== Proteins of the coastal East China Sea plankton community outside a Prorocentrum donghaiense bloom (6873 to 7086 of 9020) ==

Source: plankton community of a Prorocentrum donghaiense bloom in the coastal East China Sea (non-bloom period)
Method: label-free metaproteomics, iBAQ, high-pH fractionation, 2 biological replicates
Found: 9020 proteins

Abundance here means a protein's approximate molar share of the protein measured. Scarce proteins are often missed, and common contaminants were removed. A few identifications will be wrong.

Unigene138258_All (1-292 138 1013 protein of unknown function DUF547) from Nannochloropsis gaditana: 3.3 ppm, detected in 1 of 2; Unigene447134_All (1-303 2 910 conserved unknown protein) from Ectocarpus siliculosus: 3.3 ppm; CL16875.Contig2_All (1-265 162 956 unknown) from Noctiluca scintillans: 3.3 ppm, detected in 1 of 2; Unigene45329_All (1-278 119 952 methionine aminopeptidase) from Nannochloropsis gaditana: 3.3 ppm; Unigene6335_All (1-300 193 1092 PREDICTED: DNA-directed RNA polymerases II, IV and V subunit 3-like) from Nelumbo nucifera: 3.3 ppm; Unigene81236_All (1-716 799 2946 trehalose-phosphatase) from Aphanomyces astaci: 3.3 ppm; Unigene153436_All (1-153 307 765 PREDICTED: 3-oxoacyl-[acyl-carrier-protein] reductase FabG-like) from Cucumis sativus: 3.3 ppm, detected in 1 of 2; CL386.Contig4_All (1-557 26 1696 unnamed protein product) from Vitis vinifera: 3.3 ppm; CL10953.Contig1_All (1-1006 80 3097 P-loop containing nucleoside triphosphate hydrolase protein) from Coccomyxa subellipsoidea: 3.3 ppm; Unigene176046_All (1-374 94 1215 predicted protein) from Physcomitrella patens: 3.3 ppm, detected in 1 of 2; Unigene1653_All (1-544 143 1774 hypothetical protein EMIHUDRAFT_108051) from Emiliania huxleyi: 3.3 ppm, detected in 1 of 2; CL22492.Contig1_All (1-348 258 1301 Cyclopropane-fatty-acyl-phospholipid synthase family) from Chondrus crispus: 3.3 ppm; Unigene106637_All (1-399 4 1200 hypothetical protein VOLCADRAFT_105910) from Volvox carteri: 3.3 ppm; CL6712.Contig3_All (1-608 180 2003 predicted protein) from Micromonas sp. RCC299: 3.3 ppm; CL67620.Contig1_All: 3.3 ppm.
CL9667.Contig2_All (1-670 52 2061 predicted protein) from Physcomitrella patens: 3.3 ppm; Unigene23613_All (1-453 76 1434 hypothetical protein GUITHDRAFT_147553) from Guillardia theta: 3.3 ppm; Unigene250703_All: 3.3 ppm, detected in 1 of 2; Unigene142454_All (1-199 278 874 hypothetical protein AURANDRAFT_64396) from Aureococcus anophagefferens: 3.3 ppm, detected in 1 of 2; CL12795.Contig3_All (1-364 491 1582 hypothetical protein Csa_1G039850) from Cucumis sativus: 3.3 ppm; Unigene286052_All (1-240 52 771 PREDICTED: 60S ribosomal protein L6-like) from Solanum lycopersicum: 3.3 ppm, detected in 1 of 2; Unigene156381_All (1-278 116 949 PREDICTED: hypersensitive-induced response protein 2) from Malus domestica: 3.3 ppm; Unigene120091_All (1-1006 72 3089 hypothetical protein VOLCADRAFT_80229) from Volvox carteri: 3.3 ppm; CL44510.Contig2_All (1-258 100 873 unnamed protein product) from Blastocystis hominis: 3.3 ppm; Unigene176419_All (1-644 101 2032 unnamed protein product) from Blastocystis hominis: 3.3 ppm; Unigene118450_All (1-642 43 1968 predicted protein) from Micromonas sp. RCC299: 3.3 ppm; Unigene186341_All (1-183 4 552 hypothetical protein JCGZ_24777) from Jatropha curcas: 3.3 ppm; CL68158.Contig3_All (1-422 322 1587 hypothetical protein F444_06994) from Phytophthora parasitica: 3.3 ppm, detected in 1 of 2; Unigene87981_All (1-443 2 1330 PDIL1-4 - Zea mays protein disulfide isomerase) from Zea mays: 3.2 ppm; Unigene21910_All (1-1039 47 3163 predicted protein) from Phaeodactylum tricornutum: 3.2 ppm.
Unigene179418_All (1-737 41 2251 hypothetical protein PPTG_14857) from Phytophthora parasitica: 3.2 ppm; Unigene139392_All (1-498 469 1962 calcineurin-like phosphoesterase, putative) from Phytophthora infestans: 3.2 ppm; CL15979.Contig1_All (1-677 57 2087 hypothetical protein THAOC_24887) from Thalassiosira oceanica: 3.2 ppm; Unigene88023_All: 3.2 ppm, detected in 1 of 2; CL1006.Contig1_All (1-86 125 382 glutaredoxin family protein) from Micromonas sp. RCC299: 3.2 ppm, detected in 1 of 2; CL30052.Contig5_All from Crypthecodinium cohnii: 3.2 ppm, detected in 1 of 2; CL7291.Contig2_All (1-142 51 476 predicted protein) from Ostreococcus lucimarinus: 3.2 ppm, detected in 1 of 2; CL45402.Contig2_All (1-463 125 1513 hypothetical protein AURANDRAFT_32370) from Aureococcus anophagefferens: 3.2 ppm, detected in 1 of 2; CL3339.Contig1_All (1-430 428 1717 predicted protein) from Phaeodactylum tricornutum: 3.2 ppm; Unigene140408_All (1-369 133 1239 Cytosine-C5 specific DNA methyltransferase) from Ectocarpus siliculosus: 3.2 ppm, detected in 1 of 2; CL1264.Contig1_All (1-287 308 1168 aspartate carbamoyltransferase) from Nannochloropsis gaditana: 3.2 ppm, detected in 1 of 2; Unigene98025_All (1-154 1 462 predicted protein) from Physcomitrella patens: 3.2 ppm; CL21352.Contig1_All (1-152 23 478 predicted protein) from Hordeum vulgare: 3.2 ppm, detected in 1 of 2; Unigene121281_All: 3.2 ppm, detected in 1 of 2; CL39898.Contig2_All (1-737 133 2343 threonyl-trna synthetase) from Nannochloropsis gaditana: 3.2 ppm, detected in 1 of 2.
Unigene27332_All: 3.2 ppm, detected in 1 of 2; Unigene181131_All (1-368 223 1326 hypothetical protein GUITHDRAFT_84828) from Guillardia theta: 3.2 ppm; CL7.Contig4_All (1-569 184 1890 acetolactate synthase catalytic subunit) from Emiliania huxleyi: 3.2 ppm; Unigene140850_All (1-197 138 728 predicted protein) from Thalassiosira pseudonana: 3.2 ppm, detected in 1 of 2; CL2910.Contig2_All (1-529 207 1793 chloroplast 4-hydroxy-3-methylbut-2-enyl disphosphate reductase) from Prorocentrum minimum: 3.2 ppm; CL4797.Contig1_All (1-404 112 1323 hypothetical protein AURANDRAFT_28673) from Aureococcus anophagefferens: 3.2 ppm, detected in 1 of 2; CL2451.Contig3_All (1-646 475 2412 predicted protein) from Micromonas sp. RCC299: 3.2 ppm; CL40724.Contig3_All (1-386 50 1207 predicted protein) from Thalassiosira pseudonana: 3.2 ppm; CL50821.Contig2_All (1-408 345 1568 Tryptophan--tRNA ligase) from Ectocarpus siliculosus: 3.2 ppm; CL18294.Contig2_All (1-221 163 825 hypothetical protein THAOC_18896) from Thalassiosira oceanica: 3.2 ppm, detected in 1 of 2; CL20601.Contig3_All (1-237 1 711 mitochondrial 39S ribosomal protein L47) from Karlodinium veneficum: 3.2 ppm, detected in 1 of 2; CL66501.Contig4_All (1-510 236 1765 RME1A, RME-1/EHD family protein) from Emiliania huxleyi: 3.2 ppm; Unigene5832_All (1-315 43 987 leucine-rich repeat-containing protein) from Nannochloropsis gaditana: 3.2 ppm, detected in 1 of 2; Unigene60680_All (1-449 513 1859 hypothetical protein AURANDRAFT_71534) from Aureococcus anophagefferens: 3.2 ppm; Unigene435918_All (1-502 147 1652 glutamine synthetase type III) from Chaetoceros compressus: 3.2 ppm, detected in 1 of 2.
CL39555.Contig1_All (1-699 102 2198 translation elongation factor G) from Coccomyxa subellipsoidea: 3.2 ppm; Unigene99042_All (1-519 258 1814 unnamed protein product) from Blastocystis hominis: 3.2 ppm; Unigene173670_All (1-393 61 1239 hypothetical protein COCSUDRAFT_52595) from Coccomyxa subellipsoidea: 3.2 ppm; Unigene100209_All (1-341 104 1126 hypothetical protein AURANDRAFT_11974, partial) from Aureococcus anophagefferens: 3.2 ppm, detected in 1 of 2; Unigene292189_All (1-138 15 428 60S ribosomal protein L23) from Phytophthora infestans: 3.2 ppm, detected in 1 of 2; CL3669.Contig12_All (1-433 344 1642 hypothetical protein PHYSODRAFT_525100) from Phytophthora sojae: 3.2 ppm; Unigene40922_All (1-661 76 2058 PREDICTED: uncharacterized protein LOC101307587) from Fragaria vesca: 3.2 ppm; CL39495.Contig3_All (1-177 1532 2062 unknown) from Heterocapsa rotundata: 3.2 ppm, detected in 1 of 2; Unigene46569_All (1-429 52 1338 Sel1 domain-containing protein) from Emiliania huxleyi: 3.2 ppm, detected in 1 of 2; CL18005.Contig4_All: 3.2 ppm, detected in 1 of 2; Unigene194706_All (1-133 77 475 40S ribosomal protein S18, partial) from Prorocentrum minimum: 3.2 ppm; Unigene44043_All (1-281 18 860 Target SNARE coiled-coil domain) from Ostreococcus tauri: 3.2 ppm; CL44901.Contig1_All (1-241 264 986 hypothetical protein EMIHUDRAFT_421745) from Emiliania huxleyi: 3.2 ppm; Unigene22429_All (1-394 30 1211 hypothetical protein THAOC_17167) from Thalassiosira oceanica: 3.2 ppm; Unigene439052_All (1-284 28 879 predicted protein) from Phaeodactylum tricornutum: 3.1 ppm.
Unigene75389_All: 3.1 ppm, detected in 1 of 2; CL67561.Contig2_All (1-469 77 1483 predicted protein) from Micromonas sp. RCC299: 3.1 ppm; Unigene106771_All (1-428 140 1423 glutamate 1-semialdehyde 2,1-aminomutase) from Emiliania huxleyi: 3.1 ppm, detected in 1 of 2; CL5816.Contig1_All (1-277 44 874 hypothetical protein THAOC_18741) from Thalassiosira oceanica: 3.1 ppm, detected in 1 of 2; Unigene46534_All (1-183 54 602 Light harvesting complex protein) from Ectocarpus siliculosus: 3.1 ppm; Unigene182793_All (1-154 2 463 hypothetical protein VOLCADRAFT_106578) from Volvox carteri: 3.1 ppm; Unigene64660_All (1-176 398 925 hypothetical protein EMIHUDRAFT_68060) from Emiliania huxleyi: 3.1 ppm, detected in 1 of 2; Unigene283026_All (1-297 2 892 chaperonin complex component) from Volvox carteri: 3.1 ppm; CL57811.Contig1_All (1-830 5 2494 hypothetical protein AURANDRAFT_77852) from Aureococcus anophagefferens: 3.1 ppm; Unigene487506_All (1-226 29 706 predicted protein) from Thalassiosira pseudonana: 3.1 ppm; CL13165.Contig2_All (1-247 143 883 lipase) from Nannochloropsis gaditana: 3.1 ppm; CL68713.Contig1_All: 3.1 ppm, detected in 1 of 2; Unigene99473_All (1-354 125 1186 hypothetical protein AURANDRAFT_63741) from Aureococcus anophagefferens: 3.1 ppm, detected in 1 of 2; At1g54570 (1-406 223 1440 Acyltransferase-like protein At1g54570, chloroplastic) from Arabidopsis thaliana: 3.1 ppm; CL19424.Contig1_All (1-109 86 412 PREDICTED: dynein light chain 2, cytoplasmic-like) from Nelumbo nucifera: 3.1 ppm, detected in 1 of 2.
Unigene46388_All (1-465 77 1471 predicted protein) from Micromonas sp. RCC299: 3.1 ppm, detected in 1 of 2; CL50772.Contig2_All (1-569 161 1867 hypothetical protein EMIHUDRAFT_427170) from Emiliania huxleyi: 3.1 ppm, detected in 1 of 2; Unigene145464_All (1-422 6 1271 arylsulfatase B) from Nannochloropsis gaditana: 3.1 ppm, detected in 1 of 2; Unigene173044_All: 3.1 ppm; Unigene79985_All (1-608 236 2059 unnamed protein product) from Blastocystis hominis: 3.1 ppm, detected in 1 of 2; Unigene44620_All (1-302 1 906 putative metacaspase protein with Ca-binding EF hand domain) from Emiliania huxleyi: 3.1 ppm; Unigene136914_All (1-1008 154 3177 p-type ATPase superfamily) from Micromonas pusilla: 3.1 ppm; CL51179.Contig2_All (1-604 35 1846 aspartyl-tRNA synthetase) from Chlamydomonas reinhardtii: 3.1 ppm; CL7054.Contig8_All (1-562 126 1811 hypothetical protein SDRG_03812) from Saprolegnia diclina: 3.1 ppm; CL2691.Contig5_All (1-138 1 414 dynein-like protein) from Phytophthora infestans: 3.1 ppm, detected in 1 of 2; Unigene279249_All (1-141 158 580 unknown protein) from Heterocapsa triquetra: 3.1 ppm; CL34000.Contig4_All (1-280 484 1323 hypothetical protein EMIHUDRAFT_101455) from Emiliania huxleyi: 3.1 ppm, detected in 1 of 2; Unigene97884_All (1-486 3 1460 hypothetical protein EMIHUDRAFT_429118) from Emiliania huxleyi: 3.1 ppm; Unigene27531_All: 3.1 ppm, detected in 1 of 2; Unigene98978_All (1-301 141 1043 hypothetical protein THAPSDRAFT_263036) from Thalassiosira pseudonana: 3.1 ppm.
CL9138.Contig1_All (1-397 19 1209 hypothetical protein EMIHUDRAFT_362303) from Emiliania huxleyi: 3.1 ppm; CL62542.Contig1_All (1-271 29 841 DNA-deoxyinosine glycosylase) from Emiliania huxleyi: 3.1 ppm; Unigene105860_All (1-192 76 651 hypothetical protein AURANDRAFT_72519) from Aureococcus anophagefferens: 3.1 ppm, detected in 1 of 2; CL53282.Contig3_All (1-377 124 1254 predicted protein) from Micromonas sp. RCC299: 3.1 ppm, detected in 1 of 2; Unigene145509_All (1-175 30 554 hypothetical protein THAOC_33632) from Thalassiosira oceanica: 3.1 ppm, detected in 1 of 2; CL60136.Contig1_All (1-313 82 1020 oxidoreductase) from Phaeodactylum tricornutum: 3.1 ppm; CL21468.Contig2_All (1-628 79 1962 hypothetical protein AMTR_s00001p00050840) from Amborella trichopoda: 3.1 ppm; CL56748.Contig2_All (1-161 572 1054 unknown protein) from Heterocapsa triquetra: 3.1 ppm, detected in 1 of 2; CL43907.Contig3_All (1-385 281 1435 hypothetical protein AURANDRAFT_62515) from Aureococcus anophagefferens: 3.1 ppm; CL21431.Contig3_All (1-297 4 894 glycoside hydrolase family 18 protein) from Micromonas pusilla: 3.1 ppm, detected in 1 of 2; CL4273.Contig2_All (1-152 103 558 transcription factor BTF3-like protein) from Phytophthora sojae: 3.1 ppm, detected in 1 of 2; Unigene41403_All (1-766 16 2313 hypothetical protein VOLCADRAFT_106139) from Volvox carteri: 3.1 ppm, detected in 1 of 2; CL777.Contig9_All (1-343 100 1128 hypothetical protein PHYSODRAFT_348148) from Phytophthora sojae: 3.1 ppm; Unigene533331_All (1-344 26 1057 hypothetical protein THAOC_30038) from Thalassiosira oceanica: 3 ppm, detected in 1 of 2; Unigene611907_All (1-431 242 1534 Glycylpeptide N-tetradecanoyltransferase 1) from Morus notabilis: 3 ppm.
Unigene670671_All (1-605 226 2040 predicted protein) from Micromonas sp. RCC299: 3 ppm; CL4874.Contig5_All (1-146 1 438 predicted protein) from Thalassiosira pseudonana: 3 ppm, detected in 1 of 2; Unigene82375_All: 3 ppm; Unigene366471_All (1-304 119 1030 hypothetical protein EMIHUDRAFT_223483) from Emiliania huxleyi: 3 ppm, detected in 1 of 2; CL22275.Contig1_All (1-387 2 1162 large subunit ribosomal protein L3e, cytoplasmic) from Guillardia theta: 3 ppm, detected in 1 of 2; Unigene104563_All (1-343 195 1223 Cyclopropane-fatty-acyl-phospholipid synthase family) from Chondrus crispus: 3 ppm; CL2129.Contig11_All (1-778 22 2355 chloroplast transketolase) from Heterocapsa triquetra: 3 ppm, detected in 1 of 2; Unigene42456_All (1-183 109 657 Dynein light chain flagellar outer dynein arm light chain LC1) from Ectocarpus siliculosus: 3 ppm, detected in 1 of 2; CL1387.Contig2_All (1-595 71 1855 PREDICTED: serine/threonine-protein kinase PRP4 homolog isoform X1) from Setaria italica: 3 ppm, detected in 1 of 2; Unigene5272_All (1-394 64 1245 PREDICTED: 60S ribosomal protein L3-like) from Cicer arietinum: 3 ppm; Unigene177654_All (1-647 386 2326 hypothetical protein EMIHUDRAFT_468499) from Emiliania huxleyi: 3 ppm; Unigene98058_All (1-316 80 1027 receptor for activated protein kinase C) from Chondrus crispus: 3 ppm; CL14525.Contig3_All (1-323 8 976 hypothetical protein SPRG_22354) from Saprolegnia parasitica: 3 ppm; CL42884.Contig2_All (1-311 220 1152 hypothetical protein AURANDRAFT_71603) from Aureococcus anophagefferens: 3 ppm, detected in 1 of 2; CL14511.Contig1_All (1-450 205 1554 hypothetical protein VOLCADRAFT_84238) from Volvox carteri: 3 ppm.
Unigene83074_All (1-120 358 717 predicted protein) from Thalassiosira pseudonana: 3 ppm, detected in 1 of 2; Unigene46799_All (1-275 4 828 hypothetical protein H310_04829) from Aphanomyces invadans: 3 ppm, detected in 1 of 2; CL3937.Contig1_All (1-473 309 1727 hypothetical protein EMIHUDRAFT_210706) from Emiliania huxleyi: 3 ppm; Unigene361750_All (1-316 76 1023 hypothetical protein PPTG_02717) from Phytophthora parasitica: 3 ppm, detected in 1 of 2; CL54886.Contig2_All (1-598 6 1799 hypothetical protein SPRG_05868) from Saprolegnia parasitica: 3 ppm; Unigene62156_All (1-515 78 1622 atlastinlike protein putative) from Albugo laibachii: 3 ppm; CL19966.Contig1_All (1-204 142 753 PREDICTED: diacylglycerol kinase A-like) from Cucumis sativus: 3 ppm, detected in 1 of 2; Unigene175609_All (1-333 61 1059 glyceraldehyde 3-phosphate dehydrogenase, partial) from Isochrysis galbana: 3 ppm; Unigene103194_All (1-130 183 572 Methionine-R-sulfoxide reductase) from Ectocarpus siliculosus: 3 ppm; Unigene23698_All (1-248 385 1128 predicted protein) from Micromonas sp. RCC299: 3 ppm, detected in 1 of 2; Unigene51509_All (1-198 34 627 Light harvesting complex protein) from Ectocarpus siliculosus: 3 ppm, detected in 1 of 2; CL65734.Contig2_All (1-182 1 546 ribosomal protein S7) from Amphidinium carterae: 3 ppm; CL14513.Contig2_All (1-662 97 2082 unnamed protein product) from Blastocystis hominis: 3 ppm; Unigene291087_All_1: 3 ppm; Unigene24050_All (1-470 102 1511 CAMK/CDPK protein kinase) from Aphanomyces invadans: 3 ppm.
Unigene470340_All (1-286 647 1504 calcyphosin, putative) from Phytophthora infestans: 3 ppm, detected in 1 of 2; Unigene136772_All from Symbiodinium sp. C3: 3 ppm, detected in 1 of 2; Unigene126134_All (1-351 406 1458 hypothetical protein AURANDRAFT_64414) from Aureococcus anophagefferens: 3 ppm; Unigene61642_All (1-477 88 1518 hypothetical protein SDRG_00547) from Saprolegnia diclina: 3 ppm, detected in 1 of 2; Unigene25309_All (1-452 4 1359 hypothetical protein THAOC_20249) from Thalassiosira oceanica: 3 ppm, detected in 1 of 2; Unigene85187_All (1-437 125 1435 ornithine-oxo-acid transaminase) from Saprolegnia diclina: 3 ppm; Unigene359077_All (1-356 51 1118 predicted protein) from Hordeum vulgare: 3 ppm; CL2710.Contig3_All: 3 ppm, detected in 1 of 2; CL13118.Contig3_All (1-378 96 1229 PREDICTED: proliferation-associated protein 2G4) from Eucalyptus grandis: 2.9 ppm; CL34428.Contig2_All (1-339 47 1063 hypothetical protein CHLNCDRAFT_48281) from Chlorella variabilis: 2.9 ppm; Unigene494289_All (1-130 1 390 hypothetical protein THAOC_04305) from Thalassiosira oceanica: 2.9 ppm; CL29567.Contig2_All (1-518 23 1576 predicted protein) from Micromonas pusilla: 2.9 ppm; CL9182.Contig4_All (1-336 137 1144 silent information regulator protein Sir2) from Phaeodactylum tricornutum: 2.9 ppm; Unigene158348_All (1-594 204 1985 PREDICTED: fruit bromelain-like) from Malus domestica: 2.9 ppm; Unigene82919_All (1-765 315 2609 predicted protein) from Phaeodactylum tricornutum: 2.9 ppm.
CL22829.Contig1_All (1-183 65 613 peptidyl-prolyl cis-trans isomerase, FKBP-type) from Chlamydomonas reinhardtii: 2.9 ppm; Unigene591985_All (1-402 3 1208 predicted protein) from Phaeodactylum tricornutum: 2.9 ppm; CL1586.Contig2_All (1-328 199 1182 predicted protein) from Hordeum vulgare: 2.9 ppm; Unigene22626_All (1-318 181 1134 mitochondrial malate dehydrogenase (NAD)-like protein 1, partial) from Karlodinium veneficum: 2.9 ppm, detected in 1 of 2; Unigene664801_All (1-516 119 1666 Alcohol dehydrogenase superfamily, zinc-type) from Ostreococcus tauri: 2.9 ppm; Unigene177133_All (1-574 149 1870 hypothetical protein AURANDRAFT_70521) from Aureococcus anophagefferens: 2.9 ppm, detected in 1 of 2; CL61398.Contig1_All from Populus tomentosa: 2.9 ppm; CL20203.Contig1_All (1-320 119 1078 hypothetical protein EMIHUDRAFT_362355, partial) from Emiliania huxleyi: 2.9 ppm; CL32497.Contig2_All (1-542 125 1750 predicted protein) from Phaeodactylum tricornutum: 2.9 ppm; Unigene191988_All (1-215 151 795 predicted protein) from Thalassiosira pseudonana: 2.9 ppm, detected in 1 of 2; CL3128.Contig10_All (1-114 586 927 serine/threonine protein kinase) from Phytophthora parasitica: 2.9 ppm, detected in 1 of 2; CL4166.Contig9_All (1-740 391 2610 conserved unknown protein) from Ectocarpus siliculosus: 2.9 ppm; Unigene422772_All (1-134 3 404 elongation factor ef-3) from Nannochloropsis gaditana: 2.9 ppm, detected in 1 of 2; Unigene45937_All (1-411 57 1289 ornithine aminotransferase, mitochondrial) from Phytophthora parasitica: 2.9 ppm; CL55944.Contig2_All (1-150 108 557 hypothetical protein SPRG_03871) from Saprolegnia parasitica: 2.9 ppm, detected in 1 of 2.
CYP (1-118 362 715 Peptidyl-prolyl cis-trans isomerase) from Solanum lycopersicum: 2.9 ppm, detected in 1 of 2; CL29296.Contig2_All (1-584 47 1798 predicted protein) from Micromonas sp. RCC299: 2.9 ppm; CL23669.Contig2_All (1-493 445 1923 PREDICTED: DEAD-box ATP-dependent RNA helicase 37-like) from Solanum lycopersicum: 2.9 ppm, detected in 1 of 2; CL3556.Contig1_All (1-131 158 550 hypothetical protein TRIUR3_33952) from Triticum urartu: 2.9 ppm, detected in 1 of 2; CL59561.Contig2_All (1-1067 767 3967 PREDICTED: uncharacterized protein LOC102586437) from Solanum tuberosum: 2.9 ppm; Unigene43990_All (1-193 59 637 hypothetical protein GUITHDRAFT_83820) from Guillardia theta: 2.9 ppm, detected in 1 of 2; CL23347.Contig3_All (1-171 1507 2019 hypothetical protein EMIHUDRAFT_194356) from Emiliania huxleyi: 2.9 ppm, detected in 1 of 2; Unigene162396_All (1-231 107 799 predicted protein) from Bathycoccus prasinos: 2.9 ppm; CL1876.Contig2_All (1-224 47 718 hypothetical protein THAOC_04394) from Thalassiosira oceanica: 2.9 ppm, detected in 1 of 2; Unigene25877_All (Oxygen-evolving enhancer protein 3, chloroplastic) from Chlamydomonas reinhardtii: 2.9 ppm, detected in 1 of 2; CL22622.Contig5_All: 2.9 ppm, detected in 1 of 2; CL56709.Contig2_All (1-208 139 762 predicted protein) from Physcomitrella patens: 2.9 ppm, detected in 1 of 2; CL17223.Contig1_All (1-466 506 1903 hypothetical protein F443_00482) from Phytophthora parasitica: 2.9 ppm; CL46976.Contig2_All (1-312 182 1117 hypothetical protein GUITHDRAFT_84647) from Guillardia theta: 2.9 ppm; Unigene24667_All (1-358 9 1082 predicted protein) from Ostreococcus lucimarinus: 2.9 ppm.
Unigene110078_All (1-129 144 530 hypothetical protein EMIHUDRAFT_445015) from Emiliania huxleyi: 2.9 ppm; Unigene437805_All (1-456 1 1368 translation elongation factor EF-1alpha/Tu) from Micromonas sp. RCC299: 2.9 ppm; Unigene123646_All: 2.9 ppm, detected in 1 of 2; Unigene45609_All (1-300 1 900 hypothetical protein VOLCADRAFT_108436) from Volvox carteri: 2.9 ppm; CL65167.Contig3_All (1-525 1027 2601 UDP glucose-starch glycosyl transferase, PPC-targeted) from Guillardia theta: 2.9 ppm; Unigene161051_All (1-145 30 464 conserved unknown protein) from Ectocarpus siliculosus: 2.9 ppm, detected in 1 of 2; Unigene451560_All (1-289 2 868 predicted protein) from Hordeum vulgare: 2.9 ppm, detected in 1 of 2; Unigene6403_All (1-212 68 703 hypothetical protein SDRG_15973) from Saprolegnia diclina: 2.9 ppm, detected in 1 of 2; CL1127.Contig1_All (1-774 73 2394 hypothetical protein THAOC_27681) from Thalassiosira oceanica: 2.9 ppm; CL12400.Contig2_All (1-501 1593 3095 predicted protein) from Micromonas pusilla: 2.9 ppm; CL53542.Contig1_All (1-292 428 1303 hypothetical protein THAOC_16364) from Thalassiosira oceanica: 2.9 ppm, detected in 1 of 2; Unigene4714_All (1-323 426 1394 MAP kinase I) from Petroselinum crispum: 2.9 ppm; CL33949.Contig1_All (1-360 148 1227 hypothetical protein AURANDRAFT_23053) from Aureococcus anophagefferens: 2.9 ppm, detected in 1 of 2; CL16503.Contig1_All (1-185 695 1249 hypothetical protein EMIHUDRAFT_437554) from Emiliania huxleyi: 2.9 ppm, detected in 1 of 2; CL55537.Contig14_All: 2.9 ppm, detected in 1 of 2.
Unigene40946_All (1-630 472 2361 MGC53673 protein (ISS)) from Ostreococcus tauri: 2.9 ppm; CL10225.Contig1_All (1-322 226 1191 cytosolic fructose-1,6-bisphosphatase) from Euglena gracilis: 2.9 ppm, detected in 1 of 2; Unigene102599_All (1-522 250 1815 hypothetical protein THAOC_16004, partial) from Thalassiosira oceanica: 2.9 ppm; Unigene79487_All (1-617 132 1982 unnamed protein product) from Blastocystis hominis: 2.9 ppm.